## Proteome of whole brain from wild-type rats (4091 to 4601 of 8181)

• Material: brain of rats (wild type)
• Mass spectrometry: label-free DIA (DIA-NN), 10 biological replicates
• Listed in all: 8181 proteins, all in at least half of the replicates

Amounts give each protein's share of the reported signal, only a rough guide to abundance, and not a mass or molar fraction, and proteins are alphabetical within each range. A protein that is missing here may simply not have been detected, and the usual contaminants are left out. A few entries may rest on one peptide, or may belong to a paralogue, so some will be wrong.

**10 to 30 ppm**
• A0A0G2K4D5
• Alpha-1-macroglobulin (A1m)
• RRM domain-containing protein (AABR07048397.1)
• Mth938 domain-containing protein (Aamdc)
• Aar2
• ATP binding cassette subfamily A member 1 (Abca1)
• ATP-binding cassette sub-family B member 10, mitochondrial (Abcb10)
• ABC-type oligopeptide transporter ABCB9 (Abcb9)
• ATP-binding cassette sub-family D member 2 (Abcd2)
• ATP-binding cassette, subfamily G (WHITE), member 3-like 3 (Abcg3l2)
• Alpha/beta hydrolase domain-containing protein 17A (Abhd17a)
• Alpha/beta hydrolase domain-containing protein 17B (Abhd17b)
• Alpha/beta hydrolase domain-containing protein 17C (Abhd17c)
• (Lyso)-N-acylphosphatidylethanolamine lipase (Abhd4)
• Golgi resident protein GCP60 (Acbd3)
• Angiotensin-converting enzyme 2 (Ace2)
• Double-stranded RNA-specific adenosine deaminase (Adar)
• AarF domain-containing protein kinase 1 (Adck1)
• Pituitary adenylate cyclase-activating polypeptide (Adcyap1)
• Pituitary adenylate cyclase-activating polypeptide type I receptor (Adcyap1r1)
• AFG1-like ATPase (Afg1l)
• Alpha-2-HS-glycoprotein (Ahsg)
• A-kinase anchor protein 1, mitochondrial (Akap1)
• A-kinase anchor protein 8 (Akap8)
• Aldo-keto reductase family 1 member C15 (Akr1c15)
• AKT-interacting protein (Aktip)
• Alkaline phosphatase, tissue-nonspecific isozyme (Alpl)
• Alpha-methylacyl-CoA racemase (Amacr)
• E3 ubiquitin-protein ligase AMFR (Amfr)
• Amphoterin-induced protein 1 (Amigo1)
• Ankyrin repeat domain-containing protein 34A (Ankrd34a)
• Ankyrin repeat domain containing 50 (Ankrd50)
• Amyloid-beta A4 precursor protein-binding family A member 2 (Apba2)
• Adenomatous polyposis coli protein (Apc)
• Rho guanine nucleotide exchange factor 1 (Arhgef1)
• Rho guanine nucleotide exchange factor 37 (Arhgef37)
• Rho guanine nucleotide exchange factor 40 (Arhgef40)
• E3 ubiquitin-protein ligase ARIH1 (Arih1)
• ADP-ribosylation factor-like protein 5A (Arl5a)
• Armadillo-like helical domain containing 3 (Armh3)
• Cysteine protease ATG4B (Atg4b)
• Lipid droplet-regulating VLDL assembly factor AUP1 (Aup1)
• Vasopressin-neurophysin 2-copeptin (Avp)
• Beta-2-microglobulin (B2m)
• B630019K06Rik
• Brain and acute leukemia cytoplasmic protein (Baalc)
• BRCA2 and CDKN1A interacting protein (Bccip)
• BCL11 transcription factor A (Bcl11a)
• Bcl-2-like protein 1 (Bcl2l1)
• Beclin-1 (Becn1)
• BET1 homolog (Bet1)
• Bet1 golgi vesicular membrane trafficking protein-like (Bet1l)
• BH3-interacting domain death agonist (Bid)
• Biogenesis of lysosome-related organelles complex 1 subunit 1 (Bloc1s1)
• Bridge-like lipid transfer protein family member 3B (Bltp3b)
• Bromodomain containing 7 (Brd7)
• Similar to human chromosome 2 open reading frame 69 (C9h2orf69)
• Small membrane A-kinase anchor protein (C9h2orf88)
• Guanine nucleotide exchange factor C9orf72 homolog (C9orf72)
• Voltage-dependent T-type calcium channel subunit alpha-1I (Cacna1i)
• Histone-arginine methyltransferase CARM1 (Carm1)
• Capping protein regulator and myosin 1 linker 1 (Carmil1)
• Caveolin-2 (Cav2)
• 3-oxoacyl-[acyl-carrier-protein] reductase (Cbr4)
• Coiled-coil domain containing 12 (Ccdc12)
• Coiled-coil domain-containing protein 141 (Ccdc141)
• Coiled-coil domain containing 85A (Ccdc85a)
• Coiled-coil domain containing 9 (Ccdc9)
• Coiled-coil domain-containing protein 90B, mitochondrial (Ccdc90b)
• CCZ1 homolog, vacuolar protein trafficking and biogenesis associated (Ccz1)
• CD2 antigen cytoplasmic tail-binding protein 2 (Cd2bp2)
• Codanin 1 (Cdan1)
• Cell division cycle 5-like protein (Cdc5l)
• Cadherin-6 (Cdh6)
• Cyclin-dependent kinase 14 (Cdk14)
• cyclin-dependent kinase (Cdk17)
• Centromere protein F (Cenpf)
• Growth differentiation factor 1 (Cers1)
• Ceramide synthase 2 (Cers2)
• Cfh
• Champ1
• Chromodomain-helicase-DNA-binding protein 4 (Chd4)
• Calcium homeostasis endoplasmic reticulum protein (Cherp)
• Charged multivesicular body protein 2B (Chmp2b)
• Creatine kinase M-type (Ckm)
• Creatine kinase S-type, mitochondrial (Ckmt2)
• Chloride channel CLIC-like protein 1 (Clcc1)
• H(+)/Cl(-) exchange transporter 4 (Clcn4)
• C-type lectin domain containing 16A (Clec16a)
• CAP-GLY domain containing linker protein 3 (Clip3)
• Cornichon family member 4 (Cnih4)
• Contactin associated protein family member 4 (Cntnap4)
• Contactin-associated protein like 5-3 (Cntnap5c)
• COP9 signalosome subunit 7B (Cops7b)
• Ubiquinone biosynthesis O-methyltransferase, mitochondrial (Coq3)
• Atypical kinase COQ8B, mitochondrial (Coq8b)
• Copine 3 (Cpne3)
• Ceramide-1-phosphate transfer protein (Cptp)
• Capping protein inhibiting regulator of actin dynamics (Cracd)
• Cysteine-rich PDZ-binding protein (Cript)
• Tyrosine-protein kinase CSK (Csk)
• CUB and Sushi multiple domains 2 (Csmd2)
• non-specific serine/threonine protein kinase (Csnk1g1)
• Transcriptional repressor CTCF (Ctcf)
• CTP synthase 2 (Ctps2)
• Pro-cathepsin H (Ctsh)
• Cytochrome P450 2D4 (Cyp2d4)
• 25-hydroxycholesterol 7-alpha-hydroxylase (Cyp7b1)
• Disabled homolog 1 (Dab1)
• Aspartate--tRNA ligase, mitochondrial (Dars2)
• Dysbindin domain-containing protein 1 (Dbndd1)
• Dcaf7
• DDB1- and CUL4-associated factor 8 (Dcaf8)
• DCN1-like protein (Dcun1d2)
• DDRGK domain-containing protein 1 (Ddrgk1)
• Nucleolar RNA helicase 2 (Ddx21)
• ATP-dependent RNA helicase DDX39A (Ddx39a)
• Sphingolipid delta(4)-desaturase DES1 (Degs1)
• DEP domain containing MTOR-interacting protein (Deptor)
• Derl1
• Dffa
• D-glutamate cyclase, mitochondrial (Dglucy)
• 7-dehydrocholesterol reductase (Dhcr7)
• ATP-dependent RNA helicase DHX30 (Dhx30)
• Diablo IAP-binding mitochondrial protein (Diablo)
• DIS3 homolog, exosome endoribonuclease and 3'-5' exoribonuclease (Dis3)
• DIS3-like exonuclease 1 (Dis3l)
• H/ACA ribonucleoprotein complex subunit DKC1 (Dkc1)
• ATP synthase subunit s, mitochondrial (Dmac2l)
• Dynein, axonemal, heavy chain 6 (Dnah6)
• DnaJ (Hsp40) homolog, subfamily B, member 12 (Dnajb12)
• DnaJ heat shock protein family (Hsp40) member B5 (Dnajb5)
• DnaJ homolog subfamily C member 16 (Dnajc16)
• Dnajc19
• DnaJ homolog subfamily C member 3 (Dnajc3)
• DOP1 leucine zipper like protein B (Dop1b)
• dipeptidyl-peptidase IV (Dpp9)
• Dtx3
• Transcription factor COE1 (Ebf1)
• 3-beta-hydroxysteroid-Delta(8),Delta(7)-isomerase (Ebp)
• Endothelin receptor type B (Ednrb)
• Probable RNA-binding protein EIF1AD (Eif1ad)
• Eukaryotic translation initiation factor 2A (Eif2a)
• Translation initiation factor eIF2B subunit alpha (Eif2b1)
• ELMO domain containing 2 (Elmod2)
• Elongator complex protein 5 (Elp5)
• Energy homeostasis associated (Enho)
• Glutamyl aminopeptidase (Enpep)
• Exonuclease 3'-5' domain-containing protein 2 (Exd2)
• Actin-associated protein FAM107A (Fam107a)
• Family with sequence similarity 117, member B (Fam117b)
• Family with sequence similarity 163, member B (Fam163b)
• Fam177a1
• Protein FAM234B (Fam234b)
• Family with sequence similarity 50, member A (Fam50a)
• Fam91a1 protein (Fam91a1)
• Protocadherin Fat 2 (Fat2)
• Fibrillarin-like 1 (Fbll1)
• Squalene synthase (Fdft1)
• Farnesyl pyrophosphate synthase (Fdps)
• Fasciculation and elongation protein zeta-1 (Fez1)
• FGFR1 oncogene partner 2 homolog (Fgfr1op2)
• Fibroblast growth factor receptor 4 (Fgfr4)
• Protein flightless-1 homolog (Flii)
• Flavin-containing monooxygenase 1 (Fmo1)
• Focadhesin (Focad)
• Forkhead box protein K1 (Foxk1)
• FAD-dependent oxidoreductase domain-containing protein 1 (Foxred1)
• Fibroblast growth factor receptor substrate 3 (Frs3)
• Alpha-(1,6)-fucosyltransferase (Fut8)
• GRB2-associated binding protein 1 (Gab1)
• Gamma-aminobutyric acid receptor subunit alpha-2 (Gabra2)
• Gamma-aminobutyric acid receptor subunit alpha-3 (Gabra3)
• Gamma-aminobutyric acid receptor subunit alpha-4 (Gabra4)
• Gamma-aminobutyric acid receptor subunit delta (Gabrd)
• Galactocerebrosidase (Galc)
• N-acetylgalactosamine kinase (Galk2)
• GTPase activating Rap/RanGAP domain-like 3 (Garnl3)
• Glutamyl-tRNA(Gln) amidotransferase subunit C, mitochondrial (Gatc)
• Glycine amidinotransferase, mitochondrial (Gatm)
• Glutamine--fructose-6-phosphate aminotransferase [isomerizing] 1 (Gfpt1)
• Gamma-glutamyl hydrolase (Ggh)
• Geranylgeranyl pyrophosphate synthase (Ggps1)
• Growth hormone-inducible transmembrane protein (Ghitm)
• Golgin A3 (Golga3)
• Protein GOLM2 (Golm2)
• Glypican 6 (Gpc6)
• G protein-coupled receptor 162 (Gpr162)
• G protein-coupled receptor associated sorting protein 2 (Gprasp2)
• G-protein signaling modulator 2 (Gpsm2)
• Glutamate receptor ionotropic, delta-1 (Grid1)
• Glutamate receptor ionotropic, kainate 2 (Grik2)
• G protein-coupled receptor kinase 3 (Grk3)
• Gasdermin D (Gsdmd)
• Germ cell-specific gene 1-like protein (Gsg1l)
• Glutathione S-transferase Mu 4 (Gstm4)
• Gstm6
• E3 ubiquitin-protein ligase HACE1 (Hace1)
• Epsilon 2 globin (Hbe2)
• Potassium/sodium hyperpolarization-activated cyclic nucleotide-gated channel 4 (Hcn4)
• Haloacid dehalogenase like hydrolase domain containing 5 (Hdhd5)
• E3 ubiquitin-protein ligase (Hectd1)
• E3 ubiquitin-protein ligase HECTD3 (Hectd3)
• HECT-type E3 ubiquitin transferase (Hecw1)
• E3 ubiquitin-protein ligase HERC2 (Herc2)
• Human immunodeficiency virus type I enhancer-binding protein 2 homolog (Hivep2)
• Homeodomain-only protein (Hopx)
• Estradiol 17-beta-dehydrogenase 11 (Hsd17b11)
• Heat shock 70 kDa protein 1-like (Hspa1l)
• Hsp70-binding protein 1 (Hspbp1)
• Ig gamma-2B chain C region (Igh-1a)
• DNA-binding protein SMUBP-2 (Ighmbp2)
• Inosine-5'-monophosphate dehydrogenase 1 (Impdh1)
• Inositol polyphosphate-5-phosphatase K (Inpp5k)
• Integrator complex subunit 3 (Ints3)
• Integrator complex subunit 4 (Ints4)
• Inositol hexakisphosphate kinase 1 (Ip6k1)
• Ipo11
• Irf2bp2
• Iron-sulfur cluster assembly 1 homolog, mitochondrial (Isca1)
• E3 ubiquitin-protein ligase (Itch)
• Integrin alpha-7 (Itga7)
• Integrin beta (Itgb2)
• Janus kinase and microtubule-interacting protein 1 (Jakmip1)
• Kcmf1
• Potassium voltage-gated channel subfamily A member 3 (Kcna3)
• Voltage-gated potassium channel subunit beta-3 (Kcnab3)
• Potassium voltage-gated channel subfamily B member 1 (Kcnb1)
• A-type potassium channel modulatory protein KCNIP2 (Kcnip2)
• Inward rectifier potassium channel 4 (Kcnj4)
• KH domain-containing, RNA-binding, signal transduction-associated protein 2 (Khdrbs2)
• Kinesin-like protein KIF1B (Kif1b)
• Mast/stem cell growth factor receptor (Kit)
• Histone-lysine N-methyltransferase 2D (Kmt2d)
• Importin subunit alpha (Kpna4)
• Laminin subunit beta-1 (Lamb1)
• La ribonucleoprotein 4B (Larp4b)
• Lipoyl synthase, mitochondrial (Lias)
• LMBR1 domain containing 2 (Lmbrd2)
• LOC108348044
• Lysophosphatidylcholine acyltransferase 4 (Lpcat4)
• Leucine-rich repeat and fibronectin type-III domain-containing protein 5 (Lrfn5)
• Leucine-rich repeat transmembrane neuronal protein 1 (Lrrtm1)
• U6 snRNA-associated Sm-like protein LSm1 (Lsm1)
• LSM family member 14B (Lsm14b)
• Luc7l
• LysM and putative peptidoglycan-binding domain-containing protein 1 (Lysmd1)
• M0RDY2
• Microtubule-actin cross-linking factor 1 (Macf1)
• m-AAA protease-interacting protein 1, mitochondrial (Maip1)
• Dual specificity mitogen-activated protein kinase kinase 7 (Map2k7)
• MAPK-interacting and spindle-stabilizing protein-like (Mapk1ip1l)
• Mitogen-activated protein kinase 8 (Mapk8)
• E3 ubiquitin-protein ligase MARCHF5 (Marchf5)
• Megakaryocyte-associated tyrosine-protein kinase (Matk)
• Methyl-CpG binding domain protein 3 (Mbd3)
• Metallo-beta-lactamase domain-containing protein 1 (Mblac1)
• Malonyl-CoA-acyl carrier protein transacylase (Mcat)
• Multiple C2 and transmembrane domain-containing protein 1 (Mctp1)
• Protein MEMO1 (Memo1)
• Mesoderm-specific transcript homolog protein (Mest)
• Microfibrillar-associated protein 1A (Mfap1a)
• Mitofusin-1 (Mfn1)
• MIA SH3 domain ER export factor 3 (Mia3)
• MICOS complex subunit Mic10 (Micos10)
• E3 ubiquitin-protein ligase Midline-1 (Mid1)
• Meiosis regulator for oocyte development (Mios)
• Multiple PDZ domain protein (Mpdz)
• MAGUK p55 scaffold protein 4 (Mpp4)
• MAGUK p55 subfamily member 7 (Mpp7)
• Large ribosomal subunit protein bL17m (Mrpl17)
• Large ribosomal subunit protein uL2m (Mrpl2)
• Large ribosomal subunit protein uL3m (Mrpl3)
• Large ribosomal subunit protein mL38 (Mrpl38)
• Large ribosomal subunit protein mL40 (Mrpl40)
• Large ribosomal subunit protein bL9m (Mrpl9)
• Mrps17
• Small ribosomal subunit protein mS23 (Mrps23)
• Small ribosomal subunit protein mS25 (Mrps25)
• RNA-binding protein Musashi homolog 1 (Msi1)
• Protein misato homolog 1 (Msto1)
• ATP synthase F(0) complex subunit a (Mt-atp6)
• Myotubularin related protein 10 (Mtmr10)
• Phosphatidylinositol-3,5-bisphosphate 3-phosphatase MTMR6 (Mtmr6)
• Murinoglobulin-1 (Mug1)
• Diphosphomevalonate decarboxylase (Mvd)
• Myb-binding protein 1A (Mybbp1a)
• Mycbp2
• Myosin regulatory light chain 12B (Myl12b)
• Unconventional myosin-Ie (Myo1e)
• N-alpha-acetyltransferase 35, NatC auxiliary subunit (Naa35)
• N-alpha-acetyltransferase 50 (Naa50)
• N-acetyltransferase 8B (Nat8b/Nat8f1)
• NEDD4 family-interacting protein 1 (Ndfip1)
• Protein arginine methyltransferase NDUFAF7, mitochondrial (Ndufaf7)
• Ndufb2
• Neuropilin and tolloid-like protein 2 (Neto2)
• Nuclear factor 1 (Nfix)
• NHL repeat-containing protein 2 (Nhlrc2)
• Nhp2
• Protein Niban 1 (Niban1)
• Nucleolar protein 58 (Nop58)
• Neurogenic locus notch homolog protein 1 (Notch1)
• Death domain-containing membrane protein NRADD (Nradd)
• Nrip2
• 5'-nucleotidase, cytosolic IA (Nt5c1a)
• Netrin-G1 (Ntng1)
• Nucleoside-triphosphatase, cancer-related (Ntpcr)
• Negative regulator of ubiquitin-like proteins 1 (Nub1)
• Iron-sulfur cluster transfer protein NUBPL (Nubpl)
• Nuclear pore complex protein Nup155 (Nup155)
• Nuclear pore membrane glycoprotein 210 (Nup210)
• LOC683983 protein (Nup43)
• Nucleoporin p58/p45 (Nup58)
• Nuclear pore complex protein Nup98-Nup96 (Nup98)
• Mimecan (Ogn)
• Oligophrenin-1 (Ophn1)
• Calcium release-activated calcium channel protein 1 (Orai1)
• Oxysterol-binding protein (Osbp2)
• Oxysterol-binding protein (Osbpl9)
• OXA1L, mitochondrial inner membrane protein (Oxa1l)
• Ig kappa chain C region, B allele (P01835)
• PAXX, non-homologous end joining factor (Paxx)
• Poly(RC) binding protein 3 (Pcbp3)
• Pcdh7
• Proliferating cell nuclear antigen (Pcna)
• Phosducin-like protein (Pdcl)
• Phosducin-like protein 3 (Pdcl3)
• 2',5'-phosphodiesterase 12 (Pde12)
• 3',5'-cyclic-AMP phosphodiesterase 4A (Pde4a)
• 3',5'-cyclic-AMP phosphodiesterase 4B (Pde4b)
• Platelet-derived growth factor receptor beta (Pdgfrb)
• PDZ and LIM domain protein 7 (Pdlim7)
• Pdzd11
• Protein pelota homolog (Pelo)
• Profilin-3 (Pfn3)
• PH domain leucine-rich repeat protein phosphatase 1 (Phlpp1)
• Phosphatidylinositol 4,5-bisphosphate 3-kinase catalytic subunit alpha isoform (Pik3ca)
• Type 1 phosphatidylinositol 4,5-bisphosphate 4-phosphatase (Pip4p1)
• Membrane-associated phosphatidylinositol transfer protein 3 (Pitpnm3)
• E3 ubiquitin-protein ligase Praja-2 (Pja2)
• 85/88 kDa calcium-independent phospholipase A2 (Pla2g6)
• Pla2g7
• Tissue-type plasminogen activator (Plat)
• Pleckstrin homology domain containing O2 (Plekho2)
• Phospholipid phosphatase-related protein type 3 (Plppr3)
• PNKD metallo-beta-lactamase domain containing (Pnkd)
• PNMA family member 2 (Pnma2)
• Podocalyxin-like 2 (Podxl2)
• GDP-fucose protein O-fucosyltransferase 1 (Pofut1)
• Protein O-glucosyltransferase 3 (Poglut3)
• DNA-directed RNA polymerase subunit beta (Polr2b)
• Amidophosphoribosyltransferase (Ppat)
• Phosphopantothenate--cysteine ligase (Ppcs)
• Inositol hexakisphosphate and diphosphoinositol-pentakisphosphate kinase 1 (Ppip5k1)
• Protein phosphatase 1 regulatory subunit (Ppp1r12b)
• Serine/threonine-protein phosphatase (Ppp3cc)
• Serine/threonine-protein phosphatase 4 catalytic subunit (Ppp4c)
• Ppp6r1
• 5'-AMP-activated protein kinase subunit beta-2 (Prkab2)
• Pre-mRNA processing factor 3 (Prpf3)
• Pre-mRNA-splicing factor 38B (Prpf38b)
• Pre-mRNA-processing factor 40 homolog A (Prpf40a)
• Proline-rich protein 7 (Prr7)
• Protein PRRC2A (Prrc2a)
• Proteasome activator complex subunit 1 (Psme1-ps1)
• Psme3
• Phosphatidylserine synthase 2 (Ptdss2)
• Uncharacterized protein KIAA0930 homolog (Q4G008)
• UPF0449 protein C19orf25 homolog (Q6AY72)
• Rabgef1
• Rad23a
• RAF proto-oncogene serine/threonine-protein kinase (Raf1)
• RNA guanine-7 methyltransferase activating subunit (Ramac)
• CRK SH3-binding GNRP (Rapgef1)
• Ras association (RalGDS/AF-6) and pleckstrin homology domains 1 (Raph1)
• RAS guanyl-releasing protein 2 (Rasgrp2)
• Ribonucleoprotein PTB-binding 1 (Raver1)
• Rbfox1
• Retinoblastoma-like protein 2 (Rbl2)
• RNA binding motif protein 27 (Rbm27)
• RNA-binding protein 4B (Rbm4b)
• Rabenosyn, RAB effector (Rbsn)
• GTP-binding protein REM 2 (Rem2)
• All-trans-retinol 13,14-reductase (Retsat)
• RGD1559441
• Rims3
• E3 ubiquitin-protein ligase RNF114 (Rnf114)
• Rho-associated protein kinase 1 (Rock1)
• Replication protein A subunit (Rpa1)
• Large ribosomal subunit protein eL43 (Rpl37a)
• Small ribosomal subunit protein uS5 (Rps2-ps42)
• Ribosomal protein S6 kinase beta-1 (Rps6kb1)
• Reticulon-4 receptor-like 2 (Rtn4rl2)
• RWD domain-containing protein 4 (Rwdd4)
• Protein S100-A5 (S100a5)
• Sphingosine 1-phosphate receptor 5 (S1pr5)
• Sacsin (Sacs)
• Serine--tRNA ligase, mitochondrial (Sars2)
• SAM and SH3 domain containing 1 (Sash1)
• Secretory carrier-associated membrane protein (Scamp2)
• Protein scribble homolog (Scrib)
• Succinate dehydrogenase assembly factor 2, mitochondrial (Sdhaf2)
• Serine incorporator 5 (Serinc5)
• Alpha-1-antiproteinase (Serpina1)
• Leukocyte elastase inhibitor A (Serpinb1a)
• Seizure 6-like protein (Sez6l)
• Small G protein signaling modulator 2 (Sgsm2)
• Sharpin (Sharpin)
• Paired amphipathic helix protein Sin3a (Sin3a)
• Signal-induced proliferation-associated 1 like 3 (Sipa1l3)
• Solute carrier family 12, member 6 (Slc12a6)
• Sodium-dependent phosphate transporter 1 (Slc20a1)
• Sodium/potassium/calcium exchanger 3 (Slc24a3)
• Electrogenic aspartate/glutamate antiporter SLC25A13, mitochondrial (Slc25a13)
• Brain mitochondrial carrier protein-1 (Slc25a14)
• Peroxisomal membrane protein PMP34 (Slc25a17)
• Solute carrier family 35 member G2 (Slc35g2)
• High affinity cationic amino acid transporter 1 (Slc7a1)
• SWI/SNF related, matrix associated, actin dependent regulator of chromatin, subfamily a, member 2 (Smarca2)
• SWI/SNF related, matrix associated, actin dependent regulator of chromatin, subfamily d, member 1 (Smarcd1)
• Sphingomyelin phosphodiesterase (Smpd1)
• SNF-related serine/threonine-protein kinase (Snrk)
• U4/U6.U5 small nuclear ribonucleoprotein 27 kDa protein (Snrnp27)
• RCG28719 (Snx7)
• Sortilin-related receptor (Sorl1)
• Spartin (Spart)
• Spastin (Spast)
• Sphk2
• Sparc/osteonectin, cwcv and kazal like domains proteoglycan 1 (Spock1)
• Steroid receptor RNA activator 1 (Sra1)
• Signal recognition particle 19 kDa protein (Srp19)
• Signal recognition particle receptor subunit beta (Srprb)
• Phosphatidylcholine transfer protein (Stard7)
• Signal transducer and activator of transcription 3 (Stat3)
• Signal transducer and activator of transcription 5B (Stat5b)
• Metalloreductase STEAP3 (Steap3)
• Serine/threonine-protein kinase 4 (Stk4)
• STE20-related kinase adapter protein alpha (Strada)
• Sulfotransferase 1A1 (Sult1a1)
• Transcription elongation factor SPT5 (Supt5h)
• Symplekin scaffold protein (Sympk)
• Synapse differentiation-inducing gene protein 1 (Syndig1)
• Synaptotagmin-11 (Syt11)
• Synaptotagmin-5 (Syt5)
• Tachykinin precursor 3 (Tac3)
• Protein TANC2 (Tanc1)
• Serine/threonine-protein kinase TAO2 (Taok2)
• Tubulin-specific chaperone E (Tbce)
• Serine/threonine-protein kinase TBK1 (Tbk1)
• F-box-like/WD repeat-containing protein TBL1XR1 (Tbl1xr1)
• Tudor domain-containing protein 7 (Tdrd7)
• Testin (Tes)
• THO complex subunit 2 (Thoc2)
• TLE family member 5 (Tle5)
• Tousled-like kinase 2 (Tlk2)
• Transmembrane protein 121B (Tmem121b)
• Transmembrane protein 178A (Tmem178a)
• Transmembrane protein 245 (Tmem245)
• Transmembrane protein 51 (Tmem51)
• Transmembrane protein 62 (Tmem62)
• Transmembrane protein 63B (Tmem63b)
• Transmembrane protein 94 (Tmem94)
• Thiopurine S-methyltransferase (Tpmt)
• Tripeptidyl-peptidase 1 (Tpp1)
• EKC/KEOPS complex subunit TPRKB (Tprkb)
• TNF receptor-associated factor (Traf3)
• Trafficking protein particle complex subunit 14 (Trappc14)
• Trafficking protein particle complex subunit 8 (Trappc8)
• tRNA (guanine(26)-N(2))-dimethyltransferase (Trmt1)
• Multifunctional methyltransferase subunit TRM112-like protein (Trmt112)
• Transient receptor potential cation channel subfamily V member 1 (Trpv1)
• Hamartin (Tsc1)
• Tetraspanin-9 (Tspan9)
• Tau tubulin kinase 2 (Ttbk2)
• Ttc33
• Tubulin--tyrosine ligase (Ttl)
• Protein tweety homolog (Ttyh2)
• Tubulin alpha chain (Tubal3)
• Tubgcp2
• Tumor suppressor candidate 3 (Tusc3)
• UDP-N-acetylglucosamine pyrophosphorylase 1 (Uap1)
• UDP-N-acetylhexosamine pyrophosphorylase-like protein 1 (Uap1l1)
• Ubiquitin-conjugating enzyme E2 D1 (Ube2d1)
• E2 ubiquitin-conjugating enzyme (Ube2r2)
• Ubiquilin-4 (Ubqln4)
• Unc-79 homolog, NALCN channel complex subunit (Unc79)
• UPF2, regulator of nonsense mediated mRNA decay (Upf2)
• Ubiquinol-cytochrome c reductase complex assembly factor 1 (Uqcc1)
• Ubiquitin carboxyl-terminal hydrolase 10 (Usp10)
• Ubiquitin carboxyl-terminal hydrolase (Usp13)
• Valine--tRNA ligase, mitochondrial (Vars2)
• Vitamin K epoxide reductase complex subunit 1-like protein 1 (Vkorc1l1)
• WD repeat domain 11 (Wdr11)
• WD repeat domain 20 (Wdr20)
• WD repeat-containing protein 82 (Wdr82)
• WD repeat-containing protein 91 (Wdr91)
• E3 ubiquitin-protein ligase (Wwp1)
• 5'-3' exoribonuclease (Xrn2)
• YjeF N-terminal domain containing 3 (Yjefn3)
• YLP motif-containing protein 1 (Ylpm1)
• Protein archease (Zbtb8os)
• Zinc finger CCCH type containing 6 (Zc3h6)
• Zinc finger CCCH-type containing 7B (Zc3h7b)
• DBIRD complex subunit ZNF326 (Zfp326)
• Zinc finger protein 512 (Zfp512)
• Zinc finger protein 593 (Zfp593)
• Abscission/NoCut checkpoint regulator (Zfyve19)
• Zmat2
• CAAX prenyl protease (Zmpste24)
• Zinc finger protein 22 (Znf22)